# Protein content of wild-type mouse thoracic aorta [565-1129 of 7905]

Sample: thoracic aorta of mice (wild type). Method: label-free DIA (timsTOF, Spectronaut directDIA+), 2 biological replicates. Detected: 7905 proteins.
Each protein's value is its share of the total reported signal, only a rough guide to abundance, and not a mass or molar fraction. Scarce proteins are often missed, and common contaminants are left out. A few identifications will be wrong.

565. Tcp1 [P11983]; 0.031%
566. Kpnb1 [P70168]; 0.031%
567. Rpl35 [Q6ZWV7]; 0.031%
568. Ptges3 [Q9R0Q7]; 0.03%
569. Cpne3 [Q8BT60]; 0.03%
570. Mfap5 [Q9QZJ6]; 0.03%
571. Bcap31 [Q61335]; 0.03%
572. F13a1 [Q8BH61]; 0.03%
573. Ighv9-4 [A0A075B5S9]; 0.03%
574. Ckap4 [Q8BMK4]; 0.03%
575. Rpl31 [P62900]; 0.03%
576. Rpl12 [P35979]; 0.03%
577. Cct6a [P80317]; 0.03%
578. Pgm1 [Q9D0F9]; 0.03%
579. Ywhah [P68510]; 0.03%
580. Cfh [P06909]; 0.03%
581. Rpl9 [P51410]; 0.03%
582. Rpn2 [Q9DBG6]; 0.03%
583. Actr1a [P61164]; 0.03%
584. Tufm [Q8BFR5]; 0.03%
585. Ndrg2 [Q9QYG0]; 0.03%
586. Sntb1 [Q99L88]; 0.03%
587. Capns1 [O88456]; 0.03%
588. Sdcbp [O08992]; 0.03%
589. Vps35 [Q9EQH3]; 0.03%
590. Rps19 [Q9CZX8]; 0.03%
591. Fbln1 [Q08879]; 0.03%
592. Gnas [P63094]; 0.029%
593. Ckmt1 [P30275]; 0.029%
594. Capza1 [Q5RKN9]; 0.029%
595. Stom [P54116]; 0.029%
596. Hnrnpa1 [P49312]; 0.029%
597. Map1b [P14873]; 0.029%
598. Psma3 [O70435]; 0.029%
599. Psmb6 [Q60692]; 0.029%
600. Dag1 [Q62165]; 0.028%
601. Rps26 [P62855]; 0.028%
602. Cct8 [P42932]; 0.028%
603. Vwa5a [Q99KC8]; 0.028%
604. Asph [Q8BSY0]; 0.028%
605. Pdia6 [Q3TML0]; 0.028%
606. Ca2 [P00920]; 0.028%
607. Septin11 [Q8C1B7]; 0.028%
608. Rps12 [P63323]; 0.028%
609. Clic4 [Q9QYB1]; 0.028%
610. St13 [Q99L47]; 0.028%
611. Eif4a1 [P60843]; 0.028%
612. Smurf1 [Q9CUN6]; 0.027%
613. Fmo3 [P97501]; 0.027%
614. Cbr1 [P48758]; 0.027%
615. Dlst [Q9D2G2]; 0.027%
616. Psmb5 [O55234]; 0.027%
617. Aldh1a1 [P24549]; 0.027%
618. Fhl3 [Q9R059]; 0.027%
619. Lamp1 [P11438]; 0.027%
620. Hnrnpf [Q9Z2X1]; 0.027%
621. Gucy1a1 [Q9ERL9]; 0.027%
622. Itga3 [Q62470]; 0.027%
623. Myof [Q69ZN7]; 0.027%
624. Copa [Q8CIE6]; 0.027%
625. Pln [P61014]; 0.027%
626. Ganab [Q8BHN3]; 0.027%
627. Arpc5 [Q9CPW4]; 0.027%
628. Atp1b3 [P97370]; 0.027%
629. Rpl18a [P62717]; 0.027%
630. Pacsin2 [Q9WVE8]; 0.027%
631. Cpsf2 [O35218]; 0.026%
632. Nedd4 [P46935]; 0.026%
633. Pafah1b1 [P63005]; 0.026%
634. Gnao1 [P18872]; 0.026%
635. Rps23 [P62267]; 0.026%
636. Atic [Q9CWJ9]; 0.026%
637. Rpap1 [Q80TE0]; 0.026%
638. Dars1 [Q922B2]; 0.026%
639. Tmed10 [Q9D1D4]; 0.026%
640. Hectd4 [E9Q2E4]; 0.026%
641. Etfdh [Q921G7]; 0.026%
642. Itga5 [P11688]; 0.026%
643. Ddx3x [Q62167]; 0.026%
644. S100a4 [P07091]; 0.026%
645. Apoa4 [P06728]; 0.026%
646. Sod2 [P09671]; 0.026%
647. Sun2 [Q8BJS4]; 0.025%
648. Grhpr [Q91Z53]; 0.025%
649. Aifm1 [Q9Z0X1]; 0.025%
650. Psmb1 [O09061]; 0.025%
651. Casq2 [O09161]; 0.025%
652. Mug1 [P28665]; 0.025%
653. Serpina1a [P07758]; 0.025%, seen in 1 of 2
654. Cr1l [Q64735]; 0.025%
655. Cct7 [P80313]; 0.025%
656. Acadsb [Q9DBL1]; 0.025%
657. Hibadh [Q99L13]; 0.025%
658. Ccn2 [P29268]; 0.025%
659. Atl3 [Q91YH5]; 0.025%
660. Nptn [P97300]; 0.025%
661. Srl [Q7TQ48]; 0.025%
662. Cct5 [P80316]; 0.025%
663. Rab18 [P35293]; 0.025%
664. Adk [P55264]; 0.025%
665. Snd1 [Q78PY7]; 0.025%
666. Pon3 [Q62087]; 0.025%
667. Ddx39a [Q8VDW0]; 0.025%
668. Cct2 [P80314]; 0.025%
669. Cndp2 [Q9D1A2]; 0.025%
670. Copb2 [O55029]; 0.024%
671. Qdpr [Q8BVI4]; 0.024%
672. Slc25a12 [Q8BH59]; 0.024%
673. Rpl17 [Q9CPR4]; 0.024%
674. Snrpd2 [P62317]; 0.024%
675. Hnrnpul2 [Q00PI9]; 0.024%
676. Tmpo [Q61029]; 0.024%
677. Pnp [P23492]; 0.024%
678. Ndufs2 [Q91WD5]; 0.024%
679. Tmed9 [A0A286YDS5]; 0.024%
680. Picalm [Q7M6Y3]; 0.024%
681. Gnb4 [P29387]; 0.024%
682. Maoa [Q64133]; 0.024%
683. Synpo2 [E9Q1U2]; 0.024%
684. Acly [Q3V117]; 0.024%
685. Utrn [E9Q6R7]; 0.024%
686. Ndufs7 [Q9DC70]; 0.024%
687. Pawr [Q925B0]; 0.024%
688. Rab5b [P61021]; 0.024%
689. Cd151 [O35566]; 0.024%
690. Ctsz [Q9WUU7]; 0.024%
691. Gm5478 [A0A2R8VHP3]; 0.024%
692. Ccn3 [Q64299]; 0.024%
693. Cavin3 [Q91VJ2]; 0.024%
694. Rpl35a [O55142]; 0.023%
695. Rps24 [P62849]; 0.023%
696. Dsp [E9Q557]; 0.023%
697. C3 [P01027]; 0.023%
698. Serpinb6b [O08804]; 0.023%
699. Ntn1 [O09118]; 0.023%
700. Lasp1 [Q61792]; 0.023%
701. Uchl1 [Q9R0P9]; 0.023%
702. Pabpc1 [P29341]; 0.023%
703. Hsd17b12 [O70503]; 0.023%
704. Chchd3 [Q9CRB9]; 0.023%
705. Csrp3 [P50462]; 0.023%
706. Gna11 [P21278]; 0.023%
707. Tardbp [Q921F2]; 0.023%
708. Ranbp1 [P34022]; 0.023%
709. Ehd1 [Q9WVK4]; 0.023%
710. Pa2g4 [P50580]; 0.023%
711. Ncam1 [A0A0A6YY47]; 0.023%
712. Cma1 [P21844]; 0.023%
713. Mfap2 [P55002]; 0.023%
714. Ndufa13 [Q9ERS2]; 0.023%
715. Timp3 [P39876]; 0.023%
716. Ndufs4 [Q9CXZ1]; 0.023%
717. Gm20431 [E9PY39]; 0.023%
718. Rab14 [Q91V41]; 0.023%
719. Blvrb [Q923D2]; 0.023%
720. Rpl36 [P47964]; 0.022%
721. Sfpq [Q8VIJ6]; 0.022%
722. Sgcg [P82348]; 0.022%
723. G6pdx [Q00612]; 0.022%
724. Col14a1 [B7ZNH7]; 0.022%
725. Krt8 [P11679]; 0.022%
726. Rock1 [P70335]; 0.022%
727. Eef1d [Q80T06]; 0.022%
728. C4b [P01029]; 0.022%
729. Fhl2 [O70433]; 0.022%
730. Rpl19 [P84099]; 0.022%
731. Vkorc1 [Q9CRC0]; 0.022%
732. Srsf2 [Q62093]; 0.022%
733. Surf4 [Q64310]; 0.022%
734. Rpl21 [O09167]; 0.022%
735. Ndufa8 [Q9DCJ5]; 0.022%
736. Cp [G3X8Q5]; 0.022%
737. Ugp2 [Q91ZJ5]; 0.022%
738. Plcd1 [Q8R3B1]; 0.022%
739. Por [P37040]; 0.022%
740. Ppp1cc [P63087]; 0.022%
741. Hsph1 [Q61699]; 0.022%
742. Prkg1 [P0C605]; 0.022%
743. Aldh4a1 [Q8CHT0]; 0.022%
744. Septin8 [Q8CHH9]; 0.022%
745. Atp1b1 [P14094]; 0.022%
746. Me1 [P06801]; 0.022%
747. Arhgap1 [Q5FWK3]; 0.022%
748. Acads [Q07417]; 0.021%
749. Tns2 [Q8CGB6]; 0.021%
750. Acot9 [Q9R0X4]; 0.021%
751. Pdcd6ip [Q9WU78]; 0.021%
752. Sgce [O70258]; 0.021%
753. Hnrnpab [Q99020]; 0.021%
754. Cyp4v2 [Q9DBW0]; 0.021%
755. Gucy1b1 [O54865]; 0.021%
756. Ddx39b [Q9Z1N5]; 0.021%
757. Rps27 [Q6ZWU9]; 0.021%
758. Rap1b [Q99JI6]; 0.021%
759. Ndufa9 [Q9DC69]; 0.021%
760. Rrbp1 [Q99PL5]; 0.021%
761. Psmb4 [P99026]; 0.021%
762. Ube2l3 [P68037]; 0.021%
763. Rab1b [Q9D1G1]; 0.021%
764. Msrb3 [A0A0R4J139]; 0.021%
765. Samm50 [Q8BGH2]; 0.021%
766. Ech1 [O35459]; 0.021%
767. Rars1 [Q9D0I9]; 0.021%
768. Col12a1 [Q60847]; 0.021%
769. Sncg [Q9Z0F7]; 0.021%
770. Rab2a [P53994]; 0.021%
771. Akr1a1 [Q9JII6]; 0.02%
772. Hnrnpr [Q8VHM5]; 0.02%
773. Gatd3 [Q9D172]; 0.02%
774. Pcca [Q91ZA3]; 0.02%
775. Psma2 [P49722]; 0.02%
776. Unc45a [Q99KD5]; 0.02%
777. Agrn [M0QWP1]; 0.02%
778. Ptbp1 [P17225]; 0.02%
779. Rpl13a [P19253]; 0.02%
780. Prkacb [P68181]; 0.02%
781. Serpina1e [Q00898]; 0.02%
782. Arvcf [P98203]; 0.02%
783. Plg [P20918]; 0.02%
784. Slc44a2 [Q8BY89]; 0.02%
785. Gpd1 [P13707]; 0.02%
786. Anp32b [Q9EST5]; 0.02%
787. Hnrnpm [Q9D0E1]; 0.02%
788. Dtna [Q9D2N4]; 0.02%
789. Snta1 [A2AKD7]; 0.02%
790. Ywhaq [P68254]; 0.02%
791. Gc [P21614]; 0.02%
792. Itih2 [Q61703]; 0.02%
793. Ppp2r1b [Q7TNP2]; 0.02%
794. Prkcsh [O08795]; 0.02%
795. Filip1l [E0CYH7]; 0.02%
796. Plcb4 [Q91UZ1]; 0.02%
797. Ap2a2 [P17427]; 0.02%
798. Mapk3 [Q63844]; 0.02%
799. Nap1l4 [Q78ZA7]; 0.02%
800. Ecm1 [F8WI14]; 0.02%
801. Txndc5 [Q91W90]; 0.019%
802. Rala [P63321]; 0.019%
803. Abcb9 [Q9JJ59]; 0.019%
804. Kng1 [A0A0R4J038]; 0.019%
805. H2ac20/Hist2h2aa1 [Q64523]; 0.019%, seen in 1 of 2
806. Kif5b [Q61768]; 0.019%
807. Rbmx [Q9WV02]; 0.019%
808. Dnpep [Q9Z2W0]; 0.019%
809. H2ac21 [Q64522]; 0.019%
810. Sbno1 [Q689Z5]; 0.019%
811. Myl3 [P09542]; 0.019%
812. Serpina1b [P22599]; 0.019%
813. Tes [Q3ULB1]; 0.019%
814. Gstm5 [P48774]; 0.019%
815. Ppp2cb [P62715]; 0.019%
816. Rps21 [Q9CQR2]; 0.019%
817. Ighg1 [A0A075B5P4]; 0.019%
818. Cdc37 [Q61081]; 0.019%
819. Kank2 [Q8BX02]; 0.019%
820. Hip1 [Q8VD75]; 0.019%
821. Sqor [Q9R112]; 0.019%
822. Ahcyl1 [Q80SW1]; 0.019%
823. Itgb5 [O70309]; 0.019%
824. Nqo1 [Q64669]; 0.019%
825. Dnaja2 [Q9QYJ0]; 0.019%
826. Itgb3 [O54890]; 0.019%
827. Cyc1 [Q9D0M3]; 0.019%
828. Glg1 [Q61543]; 0.019%
829. Pdxk [Q8K183]; 0.019%
830. Purb [O35295]; 0.019%
831. Mecp2 [Q9Z2D6]; 0.019%
832. Map3k20 [Q9ESL4]; 0.019%
833. Psmd11 [Q8BG32]; 0.019%
834. C4bpa [P08607]; 0.019%
835. Mesd [Q9ERE7]; 0.019%
836. Psmb7 [P70195]; 0.019%
837. Ces1d [Q8VCT4]; 0.019%
838. Blmh [Q8R016]; 0.018%
839. Cyfip1 [Q7TMB8]; 0.018%
840. Dctn1 [E9Q586]; 0.018%
841. Nap1l1 [P28656]; 0.018%
842. Ighv1-42 [A0A075B5V6]; 0.018%
843. Kras [P32883]; 0.018%
844. Bcat2 [O35855]; 0.018%
845. Ddx1 [Q91VR5]; 0.018%
846. Ppp2ca [P63330]; 0.018%
847. Eprs1 [Q8CGC7]; 0.018%
848. Prkar1a [Q9DBC7]; 0.018%
849. Sacm1l [Q9EP69]; 0.018%
850. Sar1a [Q99JZ4]; 0.018%
851. Septin9 [Q80UG5]; 0.018%
852. Cpt1b [Q924X2]; 0.018%
853. Hnrnpdl [Q9Z130]; 0.018%
854. Elavl1 [P70372]; 0.018%
855. Ahnak2 [A0A7N9VR94]; 0.018%
856. Eef1b [O70251]; 0.018%
857. Hspe1 [Q64433]; 0.018%
858. Nipsnap2 [Q7TMG8]; 0.018%
859. Aldh9a1 [Q9JLJ2]; 0.018%
860. Rpl36a [P83882]; 0.018%
861. Pcyox1 [Q9CQF9]; 0.018%
862. Pccb [Q99MN9]; 0.018%
863. Mapk1 [P63085]; 0.018%
864. Dnajb4 [Q9D832]; 0.018%
865. Rpl37a [P61514]; 0.018%
866. Cpt1a [P97742]; 0.018%
867. Slc25a24 [Q8BMD8]; 0.018%
868. Prkar2a [Q8K1M3]; 0.018%
869. Isyna1 [Q9JHU9]; 0.018%
870. Ndufs3 [Q9DCT2]; 0.018%
871. Vps29 [Q9QZ88]; 0.018%
872. Gpc6 [Q9R087]; 0.017%
873. Fus [P56959]; 0.017%
874. Sec31a [Q3UPL0]; 0.017%
875. Acp1 [Q9D358]; 0.017%
876. Dhrs7 [Q9CXR1]; 0.017%
877. Eef1a2 [P62631]; 0.017%
878. Cttn [Q60598]; 0.017%
879. Ndufa10 [Q99LC3]; 0.017%
880. Psmd3 [P14685]; 0.017%
881. Fah [P35505]; 0.017%
882. Srsf1 [Q6PDM2]; 0.017%
883. Sec23a [Q01405]; 0.017%
884. Sspn [Q62147]; 0.017%
885. Glo1 [Q9CPU0]; 0.017%
886. Syncrip [Q7TMK9]; 0.017%
887. Pbxip1 [Q3TVI8]; 0.017%
888. Dusp3 [Q9D7X3]; 0.017%
889. Atp5if1 [E9PV44]; 0.017%
890. Krt19 [P19001]; 0.017%
891. Hsd17b11 [Q9EQ06]; 0.017%
892. Slc25a1 [Q8JZU2]; 0.017%
893. Slc25a20 [Q9Z2Z6]; 0.017%
894. Vps26a [P40336]; 0.017%
895. Psmc2 [P46471]; 0.017%
896. Ndufa12 [Q7TMF3]; 0.016%
897. Ethe1 [Q9DCM0]; 0.016%
898. Slc4a1 [P04919]; 0.016%
899. Sorbs3 [Q8K0M3]; 0.016%
900. Ahsg [P29699]; 0.016%
901. Pgam2 [O70250]; 0.016%
902. Serpinb9 [O08797]; 0.016%
903. Srm [Q64674]; 0.016%
904. Psmd12 [Q9D8W5]; 0.016%
905. Tuba4a [P68368]; 0.016%
906. Psmc1 [P62192]; 0.016%
907. Cpne1 [Q8C166]; 0.016%
908. Sri [Q6P069]; 0.016%
909. Cnbp [P53996]; 0.016%
910. Mgst1 [Q91VS7]; 0.016%
911. Fkbp9 [Q9Z247]; 0.016%
912. Clic1 [Q9Z1Q5]; 0.016%
913. Rpl32 [P62911]; 0.016%
914. Galk1 [Q9R0N0]; 0.016%
915. Srsf6 [Q3TWW8]; 0.016%
916. Inmt [P40936]; 0.016%
917. Gsr [P47791]; 0.016%
918. Mtarc2 [Q922Q1]; 0.016%
919. Flot1 [O08917]; 0.016%
920. M6pr [P24668]; 0.016%
921. Hyou1 [Q9JKR6]; 0.016%
922. Lama2 [Q60675]; 0.016%
923. Iars2 [Q8BIJ6]; 0.016%
924. Copb1 [Q9JIF7]; 0.016%
925. Prdx5 [P99029]; 0.016%
926. Aldh3a2 [P47740]; 0.016%
927. Cisd1 [Q91WS0]; 0.016%
928. Rtcb [Q99LF4]; 0.016%
929. Lrrc59 [Q922Q8]; 0.016%
930. Psip1 [Q99JF8]; 0.016%
931. Eif2s3x [Q9Z0N1]; 0.016%
932. Serpine2 [Q07235]; 0.016%
933. Hspb6 [Q5EBG6]; 0.016%
934. Mbl1 [P39039]; 0.016%
935. Msra [Q9D6Y7]; 0.016%
936. Chmp2a [Q9DB34]; 0.016%
937. Ap2s1 [P62743]; 0.016%
938. Hdgf [P51859]; 0.015%
939. Rab21 [P35282]; 0.015%
940. Tmed5 [Q9CXE7]; 0.015%
941. Pitpna [P53810]; 0.015%
942. Dad1 [P61804]; 0.015%
943. Phb1 [P67778]; 0.015%
944. Trim28 [Q62318]; 0.015%
945. Dbt [P53395]; 0.015%
946. Psmd1 [Q3TXS7]; 0.015%
947. Susd2 [Q9DBX3]; 0.015%
948. Rps17 [P63276]; 0.015%
949. Hspb7 [P35385]; 0.015%
950. Set [Q9EQU5]; 0.015%
951. Acot1 [O55137]; 0.015%
952. Ola1 [Q9CZ30]; 0.015%
953. Rab10 [P61027]; 0.015%
954. Uggt1 [Q6P5E4]; 0.015%
955. Cpt2 [P52825]; 0.015%
956. Psme2 [P97372]; 0.015%
957. Lnpep [Q8C129]; 0.015%
958. Ywhae [P62259]; 0.015%
959. Dync1li1 [Q8R1Q8]; 0.015%
960. Jph2 [Q9ET78]; 0.015%
961. Mpc2 [Q9D023]; 0.015%
962. Arl8b [Q9CQW2]; 0.015%
963. Dynlt3 [P56387]; 0.015%
964. Synpo [Q8CC35]; 0.015%
965. Twf1 [Q91YR1]; 0.015%
966. Hnrnph2 [P70333]; 0.015%
967. Psmd13 [Q9WVJ2]; 0.015%
968. Srsf7 [Q8BL97]; 0.015%
969. Plscr3 [Q9JIZ9]; 0.015%
970. Itpr1 [P11881]; 0.015%
971. Dhrs1 [Q99L04]; 0.015%
972. Ifitm3 [Q9CQW9]; 0.015%
973. Adh1 [P00329]; 0.015%
974. Lrpap1 [P55302]; 0.015%
975. Nars1 [Q8BP47]; 0.015%
976. Copg1 [Q9QZE5]; 0.015%
977. Gyg1 [K3W4S6]; 0.015%
978. Ndufb10 [Q9DCS9]; 0.014%
979. Paics [Q9DCL9]; 0.014%
980. Gpd1l [Q3ULJ0]; 0.014%
981. Stt3a [P46978]; 0.014%
982. Eif2s1 [Q6ZWX6]; 0.014%
983. Prpf19 [Q99KP6]; 0.014%
984. Lamp2 [P17047]; 0.014%
985. Nexn [A0A0G2JEX1]; 0.014%
986. Plp2 [Q9R1Q7]; 0.014%
987. Npepps [Q11011]; 0.014%
988. Ralb [Q9JIW9]; 0.014%
989. Mvp [E9Q3X0]; 0.014%
990. Ndufs5 [Q99LY9]; 0.014%
991. Itga7 [Q61738]; 0.014%
992. Bsg [P18572]; 0.014%
993. Sfxn1 [Q99JR1]; 0.014%
994. Zfyve19 [Q9DAZ9]; 0.014%, seen in 1 of 2
995. Nckap1 [P28660]; 0.014%
996. Dhx9 [A0A087WPL5]; 0.014%
997. Psmd7 [P26516]; 0.014%
998. Ddb1 [Q3U1J4]; 0.014%
999. Col2a1 [P28481]; 0.014%
1000. Psmc5 [P62196]; 0.014%
1001. Itprid2 [Q922B9]; 0.014%
1002. Dnm2 [G3X9G4]; 0.014%
1003. Mpc1 [P63030]; 0.014%
1004. Psmc3 [O88685]; 0.014%
1005. Rab3d [P35276]; 0.014%
1006. Myom1 [Q62234]; 0.014%
1007. Eif3b [Q8JZQ9]; 0.014%
1008. Psmb3 [Q9R1P1]; 0.014%
1009. Csad [Q9DBE0]; 0.014%
1010. Itga1 [Q3V3R4]; 0.014%
1011. Sec61a2 [Q9JLR1]; 0.014%
1012. Scarb2 [O35114]; 0.014%
1013. Serpina1c [A0A0R4J0X5]; 0.014%, seen in 1 of 2
1014. Hp [Q61646]; 0.013%
1015. Tpm3-rs7 [D3Z2H9]; 0.013%, seen in 1 of 2
1016. Pck2 [Q8BH04]; 0.013%
1017. Macrod1 [Q922B1]; 0.013%
1018. Cox6b1 [P56391]; 0.013%
1019. Jup [Q02257]; 0.013%
1020. Kars1 [Q99MN1]; 0.013%
1021. Naca [P70670]; 0.013%
1022. Abcb6 [Q9DC29]; 0.013%
1023. Dnm1l [Q8K1M6]; 0.013%
1024. Mb [P04247]; 0.013%
1025. Rnpep [Q8VCT3]; 0.013%
1026. Fau [P62862]; 0.013%
1027. Atp6v1a [P50516]; 0.013%
1028. Myh3 [P13541]; 0.013%, seen in 1 of 2
1029. Rpl29 [P47915]; 0.013%
1030. Epb41l2 [O70318]; 0.013%
1031. Svil [E9Q3Z5]; 0.013%
1032. Scp2 [P32020]; 0.013%
1033. App [P12023]; 0.013%
1034. Wdr13 [Q91V09]; 0.013%
1035. Arcn1 [Q5XJY5]; 0.013%
1036. Txnrd1 [Q9JMH6]; 0.013%
1037. Abat [P61922]; 0.013%
1038. Prdx3 [P20108]; 0.013%
1039. Ass1 [P16460]; 0.013%
1040. Myo1d [Q5SYD0]; 0.013%
1041. Spcs2 [Q9CYN2]; 0.013%
1042. Snrpd3 [P62320]; 0.013%
1043. Rps28 [P62858]; 0.013%
1044. Inpp5a [Q7TNC9]; 0.013%
1045. Sord [Q64442]; 0.013%
1046. Cfhr4 [E9Q8B5]; 0.013%
1047. Trip10 [Q8CJ53]; 0.013%
1048. Tmx1 [Q8VBT0]; 0.013%
1049. Srpx2 [Q8R054]; 0.013%
1050. Sh3gl1 [Q62419]; 0.013%
1051. Nampt [Q99KQ4]; 0.013%
1052. Apool [Q78IK4]; 0.013%
1053. Eif3a [P23116]; 0.013%
1054. Col5a2 [Q3U962]; 0.013%
1055. Chmp3 [Q9CQ10]; 0.013%
1056. Flii [Q9JJ28]; 0.013%
1057. Ppp3ca [P63328]; 0.013%
1058. Mccc1 [Q99MR8]; 0.013%
1059. Ewsr1 [Q61545]; 0.013%
1060. Psmc6 [P62334]; 0.013%
1061. Gpd2 [Q64521]; 0.013%
1062. Ptpn11 [P35235]; 0.013%
1063. Gnpda2 [Q9CRC9]; 0.013%
1064. H3f3a [E0CZ27]; 0.013%
1065. Uqcrq [Q9CQ69]; 0.013%
1066. Usp5 [P56399]; 0.013%
1067. Apeh [Q8R146]; 0.013%
1068. Gmppb [Q8BTZ7]; 0.013%
1069. Chad [O55226]; 0.013%
1070. Pi15 [Q8BS03]; 0.013%
1071. Auh [Q9JLZ3]; 0.013%
1072. Ergic1 [Q9DC16]; 0.013%
1073. Snx18 [Q8C788]; 0.012%
1074. Capn1 [O35350]; 0.012%
1075. Aco1 [P28271]; 0.012%
1076. Bpnt1 [Q9Z0S1]; 0.012%
1077. Rpsa [P14206]; 0.012%
1078. Sypl1 [O09117]; 0.012%
1079. Smoc1 [A0A0R4J1E4]; 0.012%
1080. Fkbp4 [P30416]; 0.012%
1081. Apmap [Q9D7N9]; 0.012%
1082. Add3 [Q9QYB5]; 0.012%
1083. Vars1 [Q9Z1Q9]; 0.012%
1084. Ube2m [P61082]; 0.012%
1085. F2 [P19221]; 0.012%
1086. Eci1 [P42125]; 0.012%
1087. Eif3d [O70194]; 0.012%
1088. Pcx [E9QPD7]; 0.012%, seen in 1 of 2
1089. Matr3 [Q8K310]; 0.012%
1090. Naxd [Q9CZ42]; 0.012%
1091. Uba2 [Q9Z1F9]; 0.012%
1092. Hdlbp [Q8VDJ3]; 0.012%
1093. Fxr1 [Q61584]; 0.012%
1094. Ssb [P32067]; 0.012%
1095. Palld [Q9ET54]; 0.012%
1096. Sec11a [Q9R0P6]; 0.012%
1097. Mrc1 [Q61830]; 0.012%
1098. Ostf1 [Q62422]; 0.012%
1099. Pds5a [Q6A026]; 0.012%
1100. Eif4a3 [Q91VC3]; 0.012%
1101. Lemd2 [Q6DVA0]; 0.012%
1102. Psmd2 [Q8VDM4]; 0.012%
1103. Nsf [P46460]; 0.012%
1104. Mthfd1 [Q922D8]; 0.012%
1105. Ssr1 [Q9CY50]; 0.012%
1106. Tnc [Q80YX1]; 0.012%
1107. Wars1 [P32921]; 0.012%
1108. Klc1 [A0A5F8MPZ2]; 0.012%
1109. Cmpk1 [Q9DBP5]; 0.012%
1110. Copg2 [Q9QXK3]; 0.012%
1111. Rnase4 [Q9JJH1]; 0.012%
1112. Psme1 [P97371]; 0.012%
1113. Map4 [P27546]; 0.012%
1114. Mgll [O35678]; 0.012%
1115. Phpt1 [Q9DAK9]; 0.012%
1116. Cryab [P23927]; 0.012%
1117. Mtch1 [Q791T5]; 0.012%
1118. Rab35 [Q6PHN9]; 0.012%
1119. Tmed7 [D3YZZ5]; 0.012%
1120. Blvra [Q9CY64]; 0.012%
1121. Bub3 [Q9WVA3]; 0.012%
1122. Lman1 [Q9D0F3]; 0.012%
1123. Dnm1 [P39053]; 0.012%
1124. Tmed4 [Q8R1V4]; 0.012%
1125. Ndufa7 [Q9Z1P6]; 0.012%
1126. Thy1 [P01831]; 0.012%
1127. Rab5a [Q9CQD1]; 0.012%
1128. Flnb [Q80X90]; 0.012%
1129. Tmed2 [Q9R0Q3]; 0.012%